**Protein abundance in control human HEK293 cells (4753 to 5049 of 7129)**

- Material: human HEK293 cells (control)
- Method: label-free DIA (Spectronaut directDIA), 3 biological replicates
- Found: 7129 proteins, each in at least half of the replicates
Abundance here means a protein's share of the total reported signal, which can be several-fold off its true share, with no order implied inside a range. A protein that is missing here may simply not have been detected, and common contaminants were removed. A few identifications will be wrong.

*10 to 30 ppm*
- AACS Acetoacetyl-CoA synthetase
- ABCB6 ATP-binding cassette sub-family B member 6
- ABCF3 ATP-binding cassette sub-family F member 3
- ADGRG2 Adhesion G-protein coupled receptor G2
- AGA N(4)-(beta-N-acetylglucosaminyl)-L-asparaginase
- AGPAT4 1-acyl-sn-glycerol-3-phosphate acyltransferase delta
- AKAP9 A-kinase anchor protein 9
- ALG10/ALG10B Dol-P-Glc:Glc(2)Man(9)GlcNAc(2)-PP-Dol alpha-1,2-glucosyltransferase
- ALG12 Dol-P-Man:Man(7)GlcNAc(2)-PP-Dol alpha-1,6-mannosyltransferase
- ANLN Anillin
- AP3M2 AP-3 complex subunit mu-2
- AP3S2 AP-3 complex subunit sigma-2
- APAF1 Apoptotic protease-activating factor 1
- APH1A Gamma-secretase subunit APH-1A
- ARK2N Protein ARK2N
- ARSB Arylsulfatase B
- ATF7 Cyclic AMP-dependent transcription factor ATF-7
- ATG16L1 Autophagy-related protein 16-1
- ATL1 Atlastin-1
- ATP2C1 Calcium-transporting ATPase type 2C member 1
- ATP9A Probable phospholipid-transporting ATPase IIA
- ATPAF2 ATP synthase mitochondrial F1 complex assembly factor 2
- B3GALT6 Beta-1,3-galactosyltransferase 6
- BABAM1 BRISC and BRCA1-A complex member 1
- BACE2 Beta-secretase 2
- BICD1 Protein bicaudal D homolog 1
- BRAP BRCA1-associated protein
- BRD9 Bromodomain-containing protein 9
- BTD Biotinidase
- CAMK2G Calcium/calmodulin-dependent protein kinase type II subunit gamma
- CAMSAP3 Calmodulin-regulated spectrin-associated protein 3
- CAVIN1 Caveolae-associated protein 1
- CCDC85C Coiled-coil domain-containing protein 85C
- CCNA2 Cyclin-A2
- CD99L2 CD99 antigen-like protein 2
- CDC20 Cell division cycle protein 20 homolog
- CDK2AP1 Cyclin-dependent kinase 2-associated protein 1
- CDKN2C Cyclin-dependent kinase 4 inhibitor C
- CEBPA CCAAT/enhancer-binding protein alpha
- CEBPZOS Protein CEBPZOS
- CENPS Centromere protein S
- CEP76 Centrosomal protein of 76 kDa
- CERT1 Ceramide transfer protein
- CHEK1 Serine/threonine-protein kinase Chk1
- CHPF Chondroitin sulfate synthase 2
- CHPT1 Cholinephosphotransferase 1
- CLCN3 H(+)/Cl(-) exchange transporter 3
- CLDND1 Claudin domain-containing protein 1
- CLGN Calmegin
- CLN3 Battenin
- CMBL Carboxymethylenebutenolidase homolog
- CMTM6 CKLF-like MARVEL transmembrane domain-containing protein 6
- COA1 Cytochrome c oxidase assembly factor 1 homolog
- COBLL1 Cordon-bleu protein-like 1
- COG1 Conserved oligomeric Golgi complex subunit 1
- COG6 Conserved oligomeric Golgi complex subunit 6
- COMMD5 COMM domain-containing protein 5
- COX11 Cytochrome c oxidase assembly protein COX11, mitochondrial
- CPE Carboxypeptidase E
- CPPED1 Serine/threonine-protein phosphatase CPPED1
- CRADD Death domain-containing protein CRADD
- CREM cAMP-responsive element modulator
- CRYZL1 Quinone oxidoreductase-like protein 1
- CTH Cystathionine gamma-lyase
- CTNNAL1 Alpha-catulin
- CUL4A Cullin-4A
- CXorf38 Uncharacterized protein CXorf38
- CYB561D2 Transmembrane reductase CYB561D2
- DCUN1D1 DCN1-like protein 1
- DDA1 DET1- and DDB1-associated protein 1
- DERA Deoxyribose-phosphate aldolase
- DERL2 Derlin-2
- DHTKD1 2-oxoadipate dehydrogenase complex component E1
- DHX29 ATP-dependent RNA helicase DHX29
- DIAPH2 Protein diaphanous homolog 2
- DNAAF10 Dynein axonemal assembly factor 10
- DOCK11 Dedicator of cytokinesis protein 11
- DONSON Protein downstream neighbor of Son
- DOT1L Histone-lysine N-methyltransferase, H3 lysine-79 specific
- DPCD Protein DPCD
- DPH5 Diphthine methyl ester synthase
- DTNBP1 Dysbindin
- DYRK1A Dual specificity tyrosine-phosphorylation-regulated kinase 1A
- EGFR Epidermal growth factor receptor
- EGLN1 Egl nine homolog 1
- EHHADH Peroxisomal bifunctional enzyme
- ELMO2 Engulfment and cell motility protein 2
- EMSY BRCA2-interacting transcriptional repressor EMSY
- ENDOG Endonuclease G, mitochondrial
- ENPEP Glutamyl aminopeptidase
- ERCC3 General transcription and DNA repair factor IIH helicase/translocase subunit XPB
- ERCC4 DNA repair endonuclease XPF
- ERCC6L DNA excision repair protein ERCC-6-like
- ERICH5 Glutamate-rich protein 5
- ESRP2 Epithelial splicing regulatory protein 2
- FAM168B Myelin-associated neurite-outgrowth inhibitor
- FAM177A1 Protein FAM177A1
- FAM83B Protein FAM83B
- FARS2 Phenylalanine--tRNA ligase, mitochondrial
- FASTKD1 FAST kinase domain-containing protein 1, mitochondrial
- FBXO11 F-box only protein 11
- FGFR1OP2 FGFR1 oncogene partner 2
- FNTA Protein farnesyltransferase/geranylgeranyltransferase type-1 subunit alpha
- FOXA1 Hepatocyte nuclear factor 3-alpha
- FOXC1 Forkhead box protein C1
- FREM2 FRAS1-related extracellular matrix protein 2
- FSD1 Fibronectin type III and SPRY domain-containing protein 1
- GAK Cyclin-G-associated kinase
- GFER FAD-linked sulfhydryl oxidase ALR
- GLRX Glutaredoxin-1
- GMEB1 Glucocorticoid modulatory element-binding protein 1
- GPN1 GPN-loop GTPase 1
- GPX8 Probable glutathione peroxidase 8
- GTPBP6 Putative GTP-binding protein 6
- GULP1 PTB domain-containing engulfment adapter protein 1
- HELZ Probable helicase with zinc finger domain
- HOOK3 Protein Hook homolog 3
- HS6ST2 Heparan-sulfate 6-O-sulfotransferase 2
- HSPA12A Heat shock 70 kDa protein 12A
- ING5 Inhibitor of growth protein 5
- ISCA1 Iron-sulfur cluster assembly 1 homolog, mitochondrial
- ISL2 Insulin gene enhancer protein ISL-2
- ITGB5 Integrin beta-5
- JADE3 Protein Jade-3
- KATNB1 Katanin p80 WD40 repeat-containing subunit B1
- KCTD5 BTB/POZ domain-containing protein KCTD5
- KDM2B Lysine-specific demethylase 2B
- KIF3A Kinesin-like protein KIF3A
- KIRREL1 Kin of IRRE-like protein 1
- KMT2D Histone-lysine N-methyltransferase 2D
- LACTB Serine beta-lactamase-like protein LACTB, mitochondrial
- LCMT1 Leucine carboxyl methyltransferase 1
- LGALSL Galectin-related protein
- LMBR1 Limb region 1 protein homolog
- LRIF1 Ligand-dependent nuclear receptor-interacting factor 1
- MALT1 Mucosa-associated lymphoid tissue lymphoma translocation protein 1
- MAP2K6 Dual specificity mitogen-activated protein kinase kinase 6
- MARS2 Methionine--tRNA ligase, mitochondrial
- MARVELD2 MARVEL domain-containing protein 2
- MCCC1 Methylcrotonoyl-CoA carboxylase subunit alpha, mitochondrial
- MED21 Mediator of RNA polymerase II transcription subunit 21
- MED31 Mediator of RNA polymerase II transcription subunit 31
- MED8 Mediator of RNA polymerase II transcription subunit 8
- METTL2B tRNA N(3)-cytidine methyltransferase METTL2B
- METTL9 Protein-L-histidine N-pros-methyltransferase
- MFAP3 Microfibril-associated glycoprotein 3
- MFSD3 Major facilitator superfamily domain-containing protein 3
- MICU2 Calcium uptake protein 2, mitochondrial
- MOCS2 Molybdopterin synthase catalytic subunit
- MRM1 rRNA methyltransferase 1, mitochondrial
- MRPL30 Large ribosomal subunit protein uL30m
- MTARC1 Mitochondrial amidoxime-reducing component 1
- MTERF2 Transcription termination factor 2, mitochondrial
- MTO1 5-taurinomethyluridine-[tRNA] synthase subunit MTO1, mitochondrial
- MYO5B Unconventional myosin-Vb
- MYOM1 Myomesin-1
- NAA16 N-alpha-acetyltransferase 16, NatA auxiliary subunit
- NAA35 N-alpha-acetyltransferase 35, NatC auxiliary subunit
- NECTIN1 Nectin-1
- NFKBIL1 NF-kappa-B inhibitor-like protein 1
- NKAPD1 Uncharacterized protein NKAPD1
- NKIRAS2 NF-kappa-B inhibitor-interacting Ras-like protein 2
- NMNAT1 Nicotinamide/nicotinic acid mononucleotide adenylyltransferase 1
- NOTCH1 Neurogenic locus notch homolog protein 1
- NSD3 Histone-lysine N-methyltransferase NSD3
- NSUN4 5-cytosine rRNA methyltransferase NSUN4
- NUDT9 ADP-ribose pyrophosphatase, mitochondrial
- NUMBL Numb-like protein
- OGFOD3 2-oxoglutarate and iron-dependent oxygenase domain-containing protein 3
- OTUD4 OTU domain-containing protein 4
- OXNAD1 Oxidoreductase NAD-binding domain-containing protein 1
- PAGR1 PAXIP1-associated glutamate-rich protein 1
- PANX1 Pannexin-1
- PATJ InaD-like protein
- PCF11 Pre-mRNA cleavage complex 2 protein Pcf11
- PDLIM3 PDZ and LIM domain protein 3
- PHKA2 Phosphorylase b kinase regulatory subunit alpha, liver isoform
- PIAS2 E3 SUMO-protein ligase PIAS2
- PIGX GPI alpha-1,4-mannosyltransferase I, stabilizing subunit
- PKP3 Plakophilin-3
- PLD6 Mitochondrial cardiolipin hydrolase
- PLSCR1 Phospholipid scramblase 1
- POLR3K DNA-directed RNA polymerase III subunit RPC10
- PPFIA1 Liprin-alpha-1
- PPM1H Protein phosphatase 1H
- PPP2R5A Serine/threonine-protein phosphatase 2A 56 kDa regulatory subunit alpha isoform
- PPP2R5E Serine/threonine-protein phosphatase 2A 56 kDa regulatory subunit epsilon isoform
- PPTC7 Protein phosphatase PTC7 homolog
- PRDM2 PR domain zinc finger protein 2
- PRKCD Protein kinase C delta type
- PSME3IP1 PSME3-interacting protein
- PTGR2 Prostaglandin reductase 2
- PTPRB Receptor-type tyrosine-protein phosphatase beta
- RAB11FIP5 Rab11 family-interacting protein 5
- RAB2B Ras-related protein Rab-2B
- RHBDD1 Rhomboid-related protein 4
- RNGTT mRNA-capping enzyme
- ROR2 Tyrosine-protein kinase transmembrane receptor ROR2
- RPE Ribulose-phosphate 3-epimerase
- RPS6KA2 Ribosomal protein S6 kinase alpha-2
- RRM2B Ribonucleoside-diphosphate reductase subunit M2 B
- RSRC2 Arginine/serine-rich coiled-coil protein 2
- RTN1 Reticulon-1
- RXRB Retinoic acid receptor RXR-beta
- SACS Sacsin
- SAP30L Histone deacetylase complex subunit SAP30L
- SASS6 Spindle assembly abnormal protein 6 homolog
- SBF1 Myotubularin-related protein 5
- SCAP Sterol regulatory element-binding protein cleavage-activating protein
- SCOC Short coiled-coil protein
- SDHC Succinate dehydrogenase cytochrome b560 subunit, mitochondrial
- SESN2 Sestrin-2
- SETD1A Histone-lysine N-methyltransferase SETD1A
- SKA3 Spindle and kinetochore-associated protein 3
- SKI Ski oncogene
- SLC30A6 Zinc transporter 6
- SLC39A1 Zinc transporter ZIP1
- SLC47A1 Multidrug and toxin extrusion protein 1
- SMAP Small acidic protein
- SNX11 Sorting nexin-11
- SNX19 Sorting nexin-19
- SORBS3 Vinexin
- SPDL1 Protein Spindly
- SPECC1L Cytospin-A
- SPPL2A Signal peptide peptidase-like 2A
- SQOR Sulfide:quinone oxidoreductase, mitochondrial
- SRSF8 Serine/arginine-rich splicing factor 8
- STAG1 Cohesin subunit SA-1
- STAT5A Signal transducer and activator of transcription 5A
- SURF2 Surfeit locus protein 2
- SUSD5 Sushi domain-containing protein 5
- SYNRG Synergin gamma
- TADA1 Transcriptional adapter 1
- TADA3 Transcriptional adapter 3
- TAF6 Transcription initiation factor TFIID subunit 6
- TAF6L TAF6-like RNA polymerase II p300/CBP-associated factor-associated factor 65 kDa subunit 6L
- TAF7 Transcription initiation factor TFIID subunit 7
- TCAF1 TRPM8 channel-associated factor 1
- TCF25 Ribosome quality control complex subunit TCF25
- TDP1 Tyrosyl-DNA phosphodiesterase 1
- TENT4B Terminal nucleotidyltransferase 4B
- THAP11 THAP domain-containing protein 11
- THNSL1 Threonine synthase-like 1
- TLCD4 TLC domain-containing protein 4
- TLN2 Talin-2
- TMA16 Translation machinery-associated protein 16
- TMEM14C Transmembrane protein 14C
- TMEM181 Transmembrane protein 181
- TMEM38B Trimeric intracellular cation channel type B
- TMEM68 DGAT1/2-independent enzyme synthesizing storage lipids
- TMF1 TATA element modulatory factor
- TNIP1 TNFAIP3-interacting protein 1
- TONSL Tonsoku-like protein
- TPMT Thiopurine S-methyltransferase
- TRAFD1 TRAF-type zinc finger domain-containing protein 1
- TRAPPC4 Trafficking protein particle complex subunit 4
- TRIM4 E3 ubiquitin-protein ligase TRIM4
- TRIOBP TRIO and F-actin-binding protein
- TSC22D3 TSC22 domain family protein 3
- TSEN34 tRNA-splicing endonuclease subunit Sen34
- TSPAN15 Tetraspanin-15
- TSPAN6 Tetraspanin-6
- TTC38 Tetratricopeptide repeat protein 38
- TUSC2 Tumor suppressor candidate 2
- UBA5 Ubiquitin-like modifier-activating enzyme 5
- UBAC2 Ubiquitin-associated domain-containing protein 2
- UBE2J2 Ubiquitin-conjugating enzyme E2 J2
- UBE4B Ubiquitin conjugation factor E4 B
- UBL7 Ubiquitin-like protein 7
- UBN1 Ubinuclein-1
- UBP1 Upstream-binding protein 1
- UGT8 2-hydroxyacylsphingosine 1-beta-galactosyltransferase
- ULBP2 UL16-binding protein 2
- USP19 Ubiquitin carboxyl-terminal hydrolase 19
- USP22 Ubiquitin carboxyl-terminal hydrolase 22
- VAV2 Guanine nucleotide exchange factor VAV2
- VCAN Versican core protein
- VMA12 Vacuolar ATPase assembly protein VMA12
- VMA22 Vacuolar ATPase assembly protein VMA22
- VPS13C Intermembrane lipid transfer protein VPS13C
- VPS26C Vacuolar protein sorting-associated protein 26C
- VRK2 Serine/threonine-protein kinase VRK2
- VTI1A Vesicle transport through interaction with t-SNAREs homolog 1A
- WASHC3 WASH complex subunit 3
- WDR48 WD repeat-containing protein 48
- WDR89 WD repeat-containing protein 89
- WRAP53 Telomerase Cajal body protein 1
- XPO4 Exportin-4
- ZBTB21 Zinc finger and BTB domain-containing protein 21
- ZCCHC17 Zinc finger CCHC domain-containing protein 17
- ZDHHC5 Palmitoyltransferase ZDHHC5
- ZMIZ1 Zinc finger MIZ domain-containing protein 1
- ZNF281 Zinc finger protein 281
- ZNF320 Zinc finger protein 320
- ZNF771 Zinc finger protein 771
- ZNRF2 E3 ubiquitin-protein ligase ZNRF2
- ZZEF1 Zinc finger ZZ-type and EF-hand domain-containing protein 1